**Proteins co-purifying with TAP-tagged poly(A)-binding protein Pab1 from Saccharomyces cerevisiae, compared with a total cell extract**

Pab1 is the main poly(A)-binding protein of yeast. It coats mRNA poly(A) tails and contacts the translation initiation factor eIF4G. In this study, Pab1 was found preferentially associated with unstable RNAs, including NMD substrates that carry long poly(A) tails, and with the NMD factor Upf1. TAP-tagged Pab1 was purified from yeast lysates on IgG-coated magnetic beads, and protein levels in the purified material are compared with a separately measured total protein extract.

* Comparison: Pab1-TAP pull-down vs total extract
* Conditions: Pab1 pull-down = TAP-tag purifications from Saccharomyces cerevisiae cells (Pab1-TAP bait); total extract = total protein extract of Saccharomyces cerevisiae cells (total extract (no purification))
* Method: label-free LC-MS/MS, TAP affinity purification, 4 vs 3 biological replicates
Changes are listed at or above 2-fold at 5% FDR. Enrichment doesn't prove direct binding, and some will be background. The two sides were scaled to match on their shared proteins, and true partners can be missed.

Of 516 proteins tested, 76 were enriched.

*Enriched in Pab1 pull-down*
Gene,Fold,Consistent replicates
IRC20,2400×,2/2
NAM7,380×,3/3
RRS1,210×,2/2
RPP1A,160×,3/3
PAB1,160×,4/4
DEF1,150×,4/4
MRN1,94×,3/3
TIF4632,70×,3/3
TIF4631,58×,4/4
DYN1,54×,3/3
SGN1,51×,3/3
STO1,42×,3/3
PUS7,39×,3/3
IDI1,37×,2/2
OAF1,35×,3/3
GIS2,34×,2/2
YMR074C,31×,4/4
REX4,28×,3/3
BFR1,27×,3/3
HTB2/HTB1,27×,4/4
LSM1,25×,3/3
NRD1,24×,2/2
BRE5,24×,2/2
RFA1,21×,3/3
SEC16,20×,2/2
CDC33,19×,4/4
NPL3,18×,4/4
DED1,16×,4/4
SSD1,15×,4/4
HEK2,15×,3/3
HRB1,15×,3/3
BMS1,15×,3/3
SUP35,14×,4/4
PSP2,13×,3/3
UTP8,13×,2/2
PUB1,12×,4/4
FOL2,12×,2/2
POL2,12×,3/3
NAN1,11×,2/2
DST1,11×,2/2
UTP22,9.8×,4/4
GCD14,9.6×,2/2
HTA2/HTA1,9.1×,4/4
CDC10,8.9×,2/2
MIS1,8.7×,4/4
PRP8,8.6×,4/4
RRP5,8.6×,3/3
MSH6,7.6×,2/2
SRO9,6.8×,4/4
POP2,6.6×,2/2
EFG1,6.5×,2/2
ECM14,6.2×,2/2
TEF1,6.1×,4/4
CKA2,6×,2/2
RBG1,5.9×,3/3
ERB1,5.7×,2/2
MDH3,5.3×,4/4
PBP1,5.2×,3/3
EMG1,5.1×,3/3
PRP19,4.9×,3/3
SVL3,4.7×,2/2
NAB2,4.5×,2/2
MDN1,4.5×,2/2
SSB1,4.5×,4/4
SMD3,4.4×,3/3
DUS3,4.2×,2/2
TCB3,3.7×,2/2
LSM5,3.7×,2/2
UBP3,3.6×,3/3
PRX1,3.4×,3/3
TY1B-MR1/TY1B-BL,3.4×,2/2

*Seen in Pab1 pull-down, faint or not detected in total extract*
Gene,Replicates detected
YLR307C-A,4/4
HHT1,4/4
SNF2,4/4
RIM1,4/4
DOP1,4/4

Pab1 is strongly enriched, together with the cap-binding complex of eIF4E (CDC33) and both eIF4G isoforms (TIF4631, TIF4632). The mRNA-binding proteins Sgn1, Mrn1, Ssd1 and Bfr1 are also enriched, as is the NMD helicase Upf1 (NAM7). Pab1 binds all polyadenylated mRNA and no nuclease was applied, so many of these associations may be bridged by RNA rather than by direct contact.